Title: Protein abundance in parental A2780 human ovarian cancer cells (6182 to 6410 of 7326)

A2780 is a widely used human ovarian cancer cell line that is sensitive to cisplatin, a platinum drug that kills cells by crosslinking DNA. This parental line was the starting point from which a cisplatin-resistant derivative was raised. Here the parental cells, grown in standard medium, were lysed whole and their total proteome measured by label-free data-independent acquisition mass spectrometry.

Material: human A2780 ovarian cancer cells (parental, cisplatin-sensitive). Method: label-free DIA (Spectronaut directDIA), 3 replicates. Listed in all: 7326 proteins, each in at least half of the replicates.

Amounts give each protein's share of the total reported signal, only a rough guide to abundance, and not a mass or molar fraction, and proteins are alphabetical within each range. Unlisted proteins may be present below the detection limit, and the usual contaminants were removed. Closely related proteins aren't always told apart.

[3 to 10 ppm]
symbol	description
ABHD16A	Phosphatidylserine lipase ABHD16A
ADNP2	Activity-dependent neuroprotector homeobox protein 2
AGGF1	Angiogenic factor with G patch and FHA domains 1
AKAP13	A-kinase anchor protein 13
AKTIP	AKT-interacting protein
ANGEL1	Protein angel homolog 1
ANKRD13D	Ankyrin repeat domain-containing protein 13D
ANKRD39	Ankyrin repeat domain-containing protein 39
AP1AR	AP-1 complex-associated regulatory protein
ARL15	ADP-ribosylation factor-like protein 15
ARL6	ADP-ribosylation factor-like protein 6
ARSA	Arylsulfatase A
ASB6	Ankyrin repeat and SOCS box protein 6
ATF6	Cyclic AMP-dependent transcription factor ATF-6 alpha
ATRIP	ATR-interacting protein
ATXN7L3	Ataxin-7-like protein 3
B4GALT1	Beta-1,4-galactosyltransferase 1
BAG1	BAG family molecular chaperone regulator 1
BCAS4	Breast carcinoma-amplified sequence 4
BCL2L2	Bcl-2-like protein 2
BICRA	BRD4-interacting chromatin-remodeling complex-associated protein
BLOC1S6	Biogenesis of lysosome-related organelles complex 1 subunit 6
BPTF	Nucleosome-remodeling factor subunit BPTF
BRI3BP	BRI3-binding protein
BRWD3	Bromodomain and WD repeat-containing protein 3
BTBD1	BTB/POZ domain-containing protein 1
C2CD4C	C2 calcium-dependent domain-containing protein 4C
C2orf72	Uncharacterized protein C2orf72
CACNA2D1	Voltage-dependent calcium channel subunit alpha-2/delta-1
CASTOR2	Cytosolic arginine sensor for mTORC1 subunit 2
CCHCR1	Coiled-coil alpha-helical rod protein 1
CCNC	Cyclin-C
CCNY	Cyclin-Y
CD99L2	CD99 antigen-like protein 2
CDC42SE1	CDC42 small effector protein 1
CDCA3	Cell division cycle-associated protein 3
CDKN1B	Cyclin-dependent kinase inhibitor 1B
CEND1	Cell cycle exit and neuronal differentiation protein 1
CERCAM	Inactive glycosyltransferase 25 family member 3
CES2	Cocaine esterase
CHML	Rab proteins geranylgeranyltransferase component A 2
CHMP6	Charged multivesicular body protein 6
CISD3	CDGSH iron-sulfur domain-containing protein 3, mitochondrial
CLEC16A	Protein CLEC16A
CLSPN	Claspin
CLU	Clusterin
CMTM4	CKLF-like MARVEL transmembrane domain-containing protein 4
CMTM6	CKLF-like MARVEL transmembrane domain-containing protein 6
COL12A1	Collagen alpha-1(XII) chain
CRADD	Death domain-containing protein CRADD
CROT	Peroxisomal carnitine O-octanoyltransferase
CTC1	CST complex subunit CTC1
CTIF	CBP80/20-dependent translation initiation factor
CTSV	Cathepsin L2
CYB5R1	NADH-cytochrome b5 reductase 1
DHRS7	Dehydrogenase/reductase SDR family member 7
DIP2A	Disco-interacting protein 2 homolog A
DONSON	Protein downstream neighbor of Son
DOT1L	Histone-lysine N-methyltransferase, H3 lysine-79 specific
DUSP11	RNA/RNP complex-1-interacting phosphatase
E2F3	Transcription factor E2F3
EIF2AK1	Eukaryotic translation initiation factor 2-alpha kinase 1
EIF4EBP2	Eukaryotic translation initiation factor 4E-binding protein 2
ELOVL5	Very long chain fatty acid elongase 5
EMB	Embigin
EML5	Echinoderm microtubule-associated protein-like 5
F11R	Junctional adhesion molecule A
FAAP100	Fanconi anemia core complex-associated protein 100
FANCE	Fanconi anemia group E protein
FBN1	Fibrillin-1
FBXO42	F-box only protein 42
FBXO46	F-box only protein 46
FDX2	Ferredoxin-2, mitochondrial
FER1L6	Fer-1-like protein 6
FERRY3	Ferry endosomal RAB5 effector complex subunit 3
FGD1	FYVE, RhoGEF and PH domain-containing protein 1
FHIP1B	FHF complex subunit HOOK-interacting protein 1B
FHIP2B	FHF complex subunit HOOK-interacting protein 2B
GABPB2	GA-binding protein subunit beta-2
GAN	Gigaxonin
GARRE1	Granule associated Rac and RHOG effector protein 1
GGT7	Glutathione hydrolase 7
GOLM2	Protein GOLM2
GPBP1	Vasculin
HEXIM2	Protein HEXIM2
HOMER2	Homer protein homolog 2
HSD17B14	L-fucose dehydrogenase
HTD2	Hydroxyacyl-thioester dehydratase type 2, mitochondrial
ID3	DNA-binding protein inhibitor ID-3
IFT81	Intraflagellar transport protein 81 homolog
ILRUN	Protein ILRUN
INO80C	INO80 complex subunit C
ITFG2	KICSTOR complex protein ITFG2
ITPKC	Inositol-trisphosphate 3-kinase C
ITPRID2	Protein ITPRID2
JUP	Junction plakoglobin
KANSL2	KAT8 regulatory NSL complex subunit 2
KBTBD4	Kelch repeat and BTB domain-containing protein 4
KCTD10	BTB/POZ domain-containing adapter for CUL3-mediated RhoA degradation protein 3
KDM4B	Lysine-specific demethylase 4B
KDSR	3-ketodihydrosphingosine reductase
KIF7	Kinesin-like protein KIF7
KLHDC3	Kelch domain-containing protein 3
KLHL12	Kelch-like protein 12
KLHL42	Kelch-like protein 42
LAMA1	Laminin subunit alpha-1
LATS2	Serine/threonine-protein kinase LATS2
LDLRAP1	Low density lipoprotein receptor adapter protein 1
LIN52	Protein lin-52 homolog
LPCAT4	Lysophospholipid acyltransferase LPCAT4
LRRC14	Leucine-rich repeat-containing protein 14
MAN2C1	Alpha-mannosidase 2C1
MED26	Mediator of RNA polymerase II transcription subunit 26
MED31	Mediator of RNA polymerase II transcription subunit 31
METTL8	tRNA N(3)-cytidine methyltransferase METTL8, mitochondrial
MFSD5	Molybdate-anion transporter
MICA	MHC class I polypeptide-related sequence A
MSRA	Mitochondrial peptide methionine sulfoxide reductase
NAA80	N-alpha-acetyltransferase 80
NADSYN1	Glutamine-dependent NAD(+) synthetase
NBR1	Next to BRCA1 gene 1 protein
NCAM2	Neural cell adhesion molecule 2
NFXL1	NF-X1-type zinc finger protein NFXL1
NID2	Nidogen-2
NOCT	Nocturnin
NRBP2	Nuclear receptor-binding protein 2
NTAQ1	Protein N-terminal glutamine amidohydrolase
NUDT18	8-oxo-dGDP phosphatase NUDT18
NUSAP1	Nucleolar and spindle-associated protein 1
OPTN	Optineurin
OXLD1	Oxidoreductase-like domain-containing protein 1
PAPOLG	Poly(A) polymerase gamma
PARP4	Protein mono-ADP-ribosyltransferase PARP4
PCTP	Phosphatidylcholine transfer protein
PHF1	PHD finger protein 1
PIGU	GPI-anchor transamidase component PIGU
PIK3CB	Phosphatidylinositol 4,5-bisphosphate 3-kinase catalytic subunit beta isoform
PLEKHA3	Pleckstrin homology domain-containing family A member 3
PLEKHO2	Pleckstrin homology domain-containing family O member 2
PLXNA1	Plexin-A1
PMM1	Phosphomannomutase 1
PNPLA6	Patatin-like phospholipase domain-containing protein 6
POM121C/POM121	Nuclear envelope pore membrane protein POM 121C
POMK	Protein O-mannose kinase
POT1	Protection of telomeres protein 1
PPDPF	Pancreatic progenitor cell differentiation and proliferation factor
PPFIBP2	Liprin-beta-2
PPP1R12B	Protein phosphatase 1 regulatory subunit 12B
PRMT9	Protein arginine N-methyltransferase 9
PRR12	Proline-rich protein 12
PYURF	Protein preY, mitochondrial
R3HDM2	R3H domain-containing protein 2
RAB33B	Ras-related protein Rab-33B
RAB3D	Ras-related protein Rab-3D
RAC3	Ras-related C3 botulinum toxin substrate 3
RARG	Retinoic acid receptor gamma
RCCD1	RCC1 domain-containing protein 1
RETREG2	Reticulophagy regulator 2
RFXAP	Regulatory factor X-associated protein
RGPD5	RANBP2-like and GRIP domain-containing protein 5/6
RILPL2	RILP-like protein 2
RNF14	E3 ubiquitin-protein ligase RNF14
RNF166	E3 ubiquitin-protein ligase RNF166
RPGRIP1L	Protein fantom
RREB1	Ras-responsive element-binding protein 1
RSAD1	Radical S-adenosyl methionine domain-containing protein 1, mitochondrial
RTEL1	Regulator of telomere elongation helicase 1
SAP30L	Histone deacetylase complex subunit SAP30L
SCAPER	S phase cyclin A-associated protein in the endoplasmic reticulum
SCLT1	Sodium channel and clathrin linker 1
SCNM1	Sodium channel modifier 1
SCRN3	Secernin-3
SEC63	Translocation protein SEC63 homolog
SEMA4C	Semaphorin-4C
SFXN4	Sideroflexin-4
SH3BP5L	SH3 domain-binding protein 5-like
SIKE1	Suppressor of IKBKE 1
SLC25A19	Mitochondrial thiamine pyrophosphate carrier
SLC25A21	Mitochondrial 2-oxodicarboxylate carrier
SLC25A36	Solute carrier family 25 member 36
SLC27A4	Long-chain fatty acid transport protein 4
SLC29A1	Equilibrative nucleoside transporter 1
SLC30A1	Proton-coupled zinc antiporter SLC30A1
SLC33A1	Acetyl-coenzyme A transporter 1
SLC4A7	Sodium bicarbonate cotransporter 3
SLC7A6	Y+L amino acid transporter 2
SLF1	SMC5-SMC6 complex localization factor protein 1
SMPD1	Sphingomyelin phosphodiesterase
SMUG1	Single-strand selective monofunctional uracil DNA glycosylase
SNX24	Sorting nexin-24
SORT1	Sortilin
SOS2	Son of sevenless homolog 2
SSH1	Protein phosphatase Slingshot homolog 1
STRADA	STE20-related kinase adapter protein alpha
STX10	Syntaxin-10
SV2A	Synaptic vesicle glycoprotein 2A
TADA1	Transcriptional adapter 1
TCF3	Transcription factor E2-alpha
TGIF2	Homeobox protein TGIF2
THUMPD2	U6 snRNA (guanine-N(2))-methyltransferase THUMPD2
TMEM131	Transmembrane protein 131
TMEM237	Transmembrane protein 237
TNRC6A	Trinucleotide repeat-containing gene 6A protein
TPK1	Thiamine pyrophosphokinase 1
TTC31	Tetratricopeptide repeat protein 31
TXNRD3	Thioredoxin reductase 3
TYK2	Non-receptor tyrosine-protein kinase TYK2
UGCG	Ceramide glucosyltransferase
UNC13B	Protein unc-13 homolog B
UPF3B	Regulator of nonsense transcripts 3B
USP33	Ubiquitin carboxyl-terminal hydrolase 33
VMA12	Vacuolar ATPase assembly protein VMA12
VRK2	Serine/threonine-protein kinase VRK2
WDR17	WD repeat-containing protein 17
WNK3	Serine/threonine-protein kinase WNK3
XYLT2	Xylosyltransferase 2
YIF1B	Protein YIF1B
ZC2HC1A	Zinc finger C2HC domain-containing protein 1A
ZC3H6	Zinc finger CCCH domain-containing protein 6
ZCCHC4	rRNA N(6)-adenosine-methyltransferase ZCCHC4
ZHX1	Zinc fingers and homeoboxes protein 1
ZKSCAN8	Zinc finger protein with KRAB and SCAN domains 8
ZNF268	Zinc finger protein 268
ZNF384	Zinc finger protein 384
ZNF414	Zinc finger protein 414
ZNF460	Zinc finger protein 460
ZNF496	Zinc finger protein 496
ZNF589	Zinc finger protein 589
ZNF644	Zinc finger protein 644